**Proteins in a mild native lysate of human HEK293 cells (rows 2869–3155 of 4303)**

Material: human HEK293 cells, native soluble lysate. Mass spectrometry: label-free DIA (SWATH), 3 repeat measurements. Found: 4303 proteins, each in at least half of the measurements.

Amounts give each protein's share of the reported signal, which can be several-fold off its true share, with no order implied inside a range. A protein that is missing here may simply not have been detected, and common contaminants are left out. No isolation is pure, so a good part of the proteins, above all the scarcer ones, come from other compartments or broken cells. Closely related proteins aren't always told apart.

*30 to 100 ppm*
  COL6A1 (Collagen alpha-1(VI) chain)
  HINT3 (Adenosine 5'-monophosphoramidase HINT3)
  PLCB4 (1-phosphatidylinositol 4,5-bisphosphate phosphodiesterase beta-4)
  SNX4 (Sorting nexin-4)

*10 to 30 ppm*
  AAGAB (Alpha- and gamma-adaptin-binding protein p34)
  ABHD14B (Putative protein-lysine deacylase ABHD14B)
  ACACB (Acetyl-CoA carboxylase 2)
  ADAR (Double-stranded RNA-specific adenosine deaminase)
  ADO (2-aminoethanethiol dioxygenase)
  AGPAT1 (1-acyl-sn-glycerol-3-phosphate acyltransferase alpha)
  AHCTF1 (Protein ELYS)
  AIDA (Axin interactor, dorsalization-associated protein)
  AIF1L (Allograft inflammatory factor 1-like)
  ALG6 (Dolichyl pyrophosphate Man9GlcNAc2 alpha-1,3-glucosyltransferase)
  ANKLE2 (Ankyrin repeat and LEM domain-containing protein 2)
  ANXA3 (Annexin A3)
  APCS (Serum amyloid P-component)
  ARAF (Serine/threonine-protein kinase A-Raf)
  ARFGEF2 (Brefeldin A-inhibited guanine nucleotide-exchange protein 2)
  ARGLU1 (Arginine and glutamate-rich protein 1)
  ARMC10 (Armadillo repeat-containing protein 10)
  ASH2L (Set1/Ash2 histone methyltransferase complex subunit ASH2)
  ATF7IP (Activating transcription factor 7-interacting protein 1)
  ATG5 (Autophagy protein 5)
  ATP2B4 (Plasma membrane calcium-transporting ATPase 4)
  ATP6V1B1 (V-type proton ATPase subunit B, kidney isoform)
  ATP6V1G1 (V-type proton ATPase subunit G 1)
  ATXN7L3B (Ataxin-7-like protein 3B)
  B2M (Beta-2-microglobulin)
  B3GAT3 (Galactosylgalactosylxylosylprotein 3-beta-glucuronosyltransferase 3)
  BCR (Breakpoint cluster region protein)
  BIRC6 (Dual E2 ubiquitin-conjugating enzyme/E3 ubiquitin-protein ligase BIRC6)
  BLOC1S1 (Biogenesis of lysosome-related organelles complex 1 subunit 1)
  BLOC1S3 (Biogenesis of lysosome-related organelles complex 1 subunit 3)
  BOD1 (Biorientation of chromosomes in cell division protein 1)
  BUD31 (Protein BUD31 homolog)
  C11orf54 (Ester hydrolase C11orf54)
  C12orf57 (Protein C10)
  C2orf49 (Ashwin)
  C4B (Complement C4-B)
  C5orf22 (UPF0489 protein C5orf22)
  CAMK1D (Calcium/calmodulin-dependent protein kinase type 1D)
  CD276 (CD276 antigen)
  CDC45 (Cell division control protein 45 homolog)
  CDKN2AIP (CDKN2A-interacting protein)
  CDV3 (Protein CDV3 homolog)
  CHAMP1 (Chromosome alignment-maintaining phosphoprotein 1)
  CHCHD4 (Mitochondrial intermembrane space import and assembly protein 40)
  CHEK2 (Serine/threonine-protein kinase Chk2)
  CHMP5 (Charged multivesicular body protein 5)
  CHMP6 (Charged multivesicular body protein 6)
  CIAO2B (Cytosolic iron-sulfur assembly component 2B)
  CIT (Citron Rho-interacting kinase)
  CMAS (N-acylneuraminate cytidylyltransferase)
  CNOT10 (CCR4-NOT transcription complex subunit 10)
  CNOT11 (CCR4-NOT transcription complex subunit 11)
  CNOT2 (CCR4-NOT transcription complex subunit 2)
  COL1A1 (Collagen alpha-1(I) chain)
  COL6A3 (Collagen alpha-3(VI) chain)
  COQ5 (2-methoxy-6-polyprenyl-1,4-benzoquinol methylase, mitochondrial)
  CREG1 (Protein CREG1)
  CSNK2A1 (Casein kinase II subunit alpha)
  DCK (Deoxycytidine kinase)
  DCTN6 (Dynactin subunit 6)
  DDAH2 (Putative hydrolase DDAH2)
  DDX47 (Probable ATP-dependent RNA helicase DDX47)
  DHTKD1 (2-oxoadipate dehydrogenase complex component E1)
  DIP2B (Disco-interacting protein 2 homolog B)
  DOCK7 (Dedicator of cytokinesis protein 7)
  DOHH (Deoxyhypusine hydroxylase)
  DPCD (Protein DPCD)
  EIF4EBP1 (Eukaryotic translation initiation factor 4E-binding protein 1)
  ELP2 (Elongator complex protein 2)
  EMG1 (Ribosomal RNA small subunit methyltransferase NEP1)
  EPHA2 (Ephrin type-A receptor 2)
  ERLIN1 (Erlin-1)
  EXOC1 (Exocyst complex component 1)
  EXOSC5 (Exosome complex component RRP46)
  EXOSC9 (Exosome complex component RRP45)
  FAM20B (Glycosaminoglycan xylosylkinase)
  FASTKD2 (FAST kinase domain-containing protein 2, mitochondrial)
  FASTKD5 (FAST kinase domain-containing protein 5, mitochondrial)
  FHOD1 (FH1/FH2 domain-containing protein 1)
  FIP1L1 (Pre-mRNA 3'-end-processing factor FIP1)
  FNDC3A (Fibronectin type-III domain-containing protein 3A)
  FUNDC2 (FUN14 domain-containing protein 2)
  GADD45GIP1 (Large ribosomal subunit protein mL64)
  GCC2 (GRIP and coiled-coil domain-containing protein 2)
  GCHFR (GTP cyclohydrolase 1 feedback regulatory protein)
  GEMIN6 (Gem-associated protein 6)
  GFM2 (Ribosome-releasing factor 2, mitochondrial)
  GFUS (GDP-L-fucose synthase)
  GK (Glycerol kinase)
  GM2A (Ganglioside GM2 activator)
  GMFB (Glia maturation factor beta)
  GMPR2 (GMP reductase 2)
  GNB4 (Guanine nucleotide-binding protein subunit beta-4)
  GOLGA2 (Golgin subfamily A member 2)
  GOLIM4 (Golgi integral membrane protein 4)
  GOLM2 (Protein GOLM2)
  GOLPH3L (Golgi phosphoprotein 3-like)
  GPALPP1 (GPALPP motifs-containing protein 1)
  GSK3B (Glycogen synthase kinase-3 beta)
  HAUS4 (HAUS augmin-like complex subunit 4)
  HIRIP3 (HIRA-interacting protein 3)
  HMGN5 (High mobility group nucleosome-binding domain-containing protein 5)
  HNRNPLL (Heterogeneous nuclear ribonucleoprotein L-like)
  HOOK3 (Protein Hook homolog 3)
  HPF1 (Histone PARylation factor 1)
  HSD17B8 ((3R)-3-hydroxyacyl-CoA dehydrogenase)
  HSDL1 (Inactive hydroxysteroid dehydrogenase-like protein 1)
  HSPG2 (Basement membrane-specific heparan sulfate proteoglycan core protein)
  HTT (Huntingtin)
  ISCA1 (Iron-sulfur cluster assembly 1 homolog, mitochondrial)
  ISCU (Iron-sulfur cluster assembly enzyme ISCU)
  ITGAV (Integrin alpha-V)
  KCT2 (Keratinocyte-associated transmembrane protein 2)
  KCTD15 (BTB/POZ domain-containing protein KCTD15)
  KIF4B (Chromosome-associated kinesin KIF4B)
  KIFC1 (Kinesin-like protein KIFC1)
  KNTC1 (Kinetochore-associated protein 1)
  KRT7 (Keratin, type II cytoskeletal 7)
  LAMB2 (Laminin subunit beta-2)
  LARP4 (La-related protein 4)
  LEMD2 (LEM domain-containing protein 2)
  LMO7 (LIM domain only protein 7)
  LXN (Latexin)
  LYAR (Cell growth-regulating nucleolar protein)
  MAP2K3 (Dual specificity mitogen-activated protein kinase kinase 3)
  MAPK9 (Mitogen-activated protein kinase 9)
  MAPRE3 (Microtubule-associated protein RP/EB family member 3)
  MBNL1 (Muscleblind-like protein 1)
  MCU (Calcium uniporter protein, mitochondrial)
  MDC1 (Mediator of DNA damage checkpoint protein 1)
  MEA1 (Male-enhanced antigen 1)
  MED1 (Mediator of RNA polymerase II transcription subunit 1)
  MED29 (Mediator of RNA polymerase II transcription subunit 29)
  MGAT2 (Alpha-1,6-mannosyl-glycoprotein 2-beta-N-acetylglucosaminyltransferase)
  MINDY3 (Ubiquitin carboxyl-terminal hydrolase MINDY-3)
  MLF2 (Myeloid leukemia factor 2)
  MOCS2 (Molybdopterin synthase catalytic subunit)
  MRPL10 (Large ribosomal subunit protein uL10m)
  MRPL20 (Large ribosomal subunit protein bL20m)
  MRPL22 (Large ribosomal subunit protein uL22m)
  MRPL55 (Large ribosomal subunit protein mL55)
  MRPS30 (Large ribosomal subunit protein mL65)
  MSI2 (RNA-binding protein Musashi homolog 2)
  MT-ATP8 (ATP synthase F(0) complex subunit 8)
  MT-ND5 (NADH-ubiquinone oxidoreductase chain 5)
  MTIF2 (Translation initiation factor IF-2, mitochondrial)
  MYLK (Myosin light chain kinase, smooth muscle)
  MYO1E (Unconventional myosin-Ie)
  MYO9B (Unconventional myosin-IXb)
  NAPB (Beta-soluble NSF attachment protein)
  NAT10 (RNA cytidine acetyltransferase)
  NBAS (NBAS subunit of NRZ tethering complex)
  NCBP2 (Nuclear cap-binding protein subunit 2)
  NEU1 (Sialidase-1)
  NHP2 (H/ACA ribonucleoprotein complex subunit 2)
  NIBAN1 (Protein Niban 1)
  NME4 (Nucleoside diphosphate kinase, mitochondrial)
  NOC2L (Nucleolar complex protein 2 homolog)
  NOSIP (Nitric oxide synthase-interacting protein)
  NRF1 (Nuclear respiratory factor 1)
  NT5C2 (Cytosolic purine 5'-nucleotidase)
  NT5DC3 (5'-nucleotidase domain-containing protein 3)
  NUDT3 (Diphosphoinositol polyphosphate phosphohydrolase 1)
  NUDT4 (Diphosphoinositol polyphosphate phosphohydrolase 2)
  NUP160 (Nuclear pore complex protein Nup160)
  OCRL (Inositol polyphosphate 5-phosphatase OCRL)
  ORC4 (Origin recognition complex subunit 4)
  OTULIN (Ubiquitin thioesterase otulin)
  OXA1L (Mitochondrial inner membrane protein OXA1L)
  PACSIN3 (Protein kinase C and casein kinase substrate in neurons protein 3)
  PAK1 (Serine/threonine-protein kinase PAK 1)
  PARN (Poly(A)-specific ribonuclease PARN)
  PCIF1 (mRNA (2'-O-methyladenosine-N(6)-)-methyltransferase)
  PDCL (Phosducin-like protein)
  PEA15 (Astrocytic phosphoprotein PEA-15)
  PELO (Protein pelota homolog)
  PELP1 (Proline-, glutamic acid- and leucine-rich protein 1)
  PEX5 (Peroxisomal targeting signal 1 receptor)
  PHF5A (PHD finger-like domain-containing protein 5A)
  PHF6 (PHD finger protein 6)
  PI4KB (Phosphatidylinositol 4-kinase beta)
  PLCB3 (1-phosphatidylinositol 4,5-bisphosphate phosphodiesterase beta-3)
  PLGRKT (Plasminogen receptor (KT))
  PLK1 (Serine/threonine-protein kinase PLK1)
  POLR2L (DNA-directed RNA polymerases I, II, and III subunit RPABC5)
  POLR3D (DNA-directed RNA polymerase III subunit RPC4)
  PPCDC (Phosphopantothenoylcysteine decarboxylase)
  PPFIA1 (Liprin-alpha-1)
  PPM1A (Protein phosphatase 1A)
  PPP2R5C (Serine/threonine-protein phosphatase 2A 56 kDa regulatory subunit gamma isoform)
  PPP4R1 (Serine/threonine-protein phosphatase 4 regulatory subunit 1)
  PPWD1 (Peptidylprolyl isomerase domain and WD repeat-containing protein 1)
  PRCP (Lysosomal Pro-X carboxypeptidase)
  PRKACA (cAMP-dependent protein kinase catalytic subunit alpha)
  PSME3IP1 (PSME3-interacting protein)
  PSMG3 (Proteasome assembly chaperone 3)
  PTBP2 (Polypyrimidine tract-binding protein 2)
  PTBP3 (Polypyrimidine tract-binding protein 3)
  PTGR2 (Prostaglandin reductase 2)
  PTPN23 (Tyrosine-protein phosphatase non-receptor type 23)
  PYCR3 (Pyrroline-5-carboxylate reductase 3)
  Q9Y2S0
  QTRT2 (Queuine tRNA-ribosyltransferase accessory subunit 2)
  RALA (Ras-related protein Ral-A)
  RB1 (Retinoblastoma-associated protein)
  RBP1 (Retinol-binding protein 1)
  RDH14 (Retinol dehydrogenase 14)
  RER1 (Protein RER1)
  RIF1 (Telomere-associated protein RIF1)
  RIMOC1 (RAB7A-interacting MON1-CCZ1 complex subunit 1)
  RPS6KB1 (Ribosomal protein S6 kinase beta-1)
  RRAS2 (Ras-related protein R-Ras2)
  RTN4IP1 (NAD(P)H oxidoreductase RTN4IP1, mitochondrial)
  RUFY1 (RUN and FYVE domain-containing protein 1)
  RWDD1 (RWD domain-containing protein 1)
  SCYL1 (N-terminal kinase-like protein)
  SF3B4 (Splicing factor 3B subunit 4)
  SF3B5 (Splicing factor 3B subunit 5)
  SFT2D3 (Vesicle transport protein SFT2C)
  SFXN2 (Sideroflexin-2)
  SIGMAR1 (Sigma non-opioid intracellular receptor 1)
  SLC1A3 (Excitatory amino acid transporter 1)
  SLC25A12 (Electrogenic aspartate/glutamate antiporter SLC25A12, mitochondrial)
  SLC27A4 (Long-chain fatty acid transport protein 4)
  SLC44A1 (Choline transporter-like protein 1)
  SLC4A1AP (Kanadaptin)
  SLMAP (Sarcolemmal membrane-associated protein)
  SMAD5 (Mothers against decapentaplegic homolog 5)
  SMARCB1 (SWI/SNF-related matrix-associated actin-dependent regulator of chromatin subfamily B member 1)
  SNRNP40 (U5 small nuclear ribonucleoprotein 40 kDa protein)
  SNRPC (U1 small nuclear ribonucleoprotein C)
  SQSTM1 (Sequestosome-1)
  SREK1 (Splicing regulatory glutamine/lysine-rich protein 1)
  SSNA1 (Microtubule nucleation factor SSNA1)
  STIM2 (Stromal interaction molecule 2)
  STRIP1 (Striatin-interacting protein 1)
  STX17 (Syntaxin-17)
  STX8 (Syntaxin-8)
  SUGP1 (SURP and G-patch domain-containing protein 1)
  SULT1A1 (Sulfotransferase 1A1)
  SULT1A2 (Sulfotransferase 1A2)
  SUN2 (SUN domain-containing protein 2)
  SUOX (Sulfite oxidase, mitochondrial)
  SURF1 (Surfeit locus protein 1)
  SWAP70 (Switch-associated protein 70)
  TAF9 (Transcription initiation factor TFIID subunit 9)
  TAP2 (Antigen peptide transporter 2)
  TAPBP (Tapasin)
  TFAM (Transcription factor A, mitochondrial)
  THYN1 (Thymocyte nuclear protein 1)
  TIAM1 (Rho guanine nucleotide exchange factor TIAM1)
  TIMM21 (Mitochondrial import inner membrane translocase subunit Tim21)
  TIMMDC1 (Complex I assembly factor TIMMDC1, mitochondrial)
  TMA16 (Translation machinery-associated protein 16)
  TMEM115 (Transmembrane protein 115)
  TMEM214 (Transmembrane protein 214)
  TMEM230 (Transmembrane protein 230)
  TMEM9 (Proton-transporting V-type ATPase complex assembly regulator TMEM9)
  TMX2 (Thioredoxin-related transmembrane protein 2)
  TMX4 (Thioredoxin-related transmembrane protein 4)
  TOM1L1 (TOM1-like protein 1)
  TPMT (Thiopurine S-methyltransferase)
  TRAM1 (Translocating chain-associated membrane protein 1)
  TRIM32 (E3 ubiquitin-protein ligase TRIM32)
  TRIM65 (E3 ubiquitin-protein ligase TRIM65)
  TSC22D3 (TSC22 domain family protein 3)
  TSR2 (Pre-rRNA-processing protein TSR2 homolog)
  TTYH3 (Protein tweety homolog 3)
  TUBB8B (Tubulin beta 8B)
  UBAP2 (Ubiquitin-associated protein 2)
  UBE2R2 (Ubiquitin-conjugating enzyme E2 R2)
  UQCC1 (Ubiquinol-cytochrome c reductase complex assembly factor 1)
  USP3 (Ubiquitin carboxyl-terminal hydrolase 3)
  USP39 (Ubiquitin carboxyl-terminal hydrolase 39)
  VARS2 (Valine--tRNA ligase, mitochondrial)
  VKORC1 (Vitamin K epoxide reductase complex subunit 1)
  VPS28 (Vacuolar protein sorting-associated protein 28 homolog)
  WDR62 (WD repeat-containing protein 62)
  XPO4 (Exportin-4)
  YIF1B (Protein YIF1B)
  ZC3HAV1L (Zinc finger CCCH-type antiviral protein 1-like)
  ZNHIT2 (Zinc finger HIT domain-containing protein 2)
  ZWILCH (Protein zwilch homolog)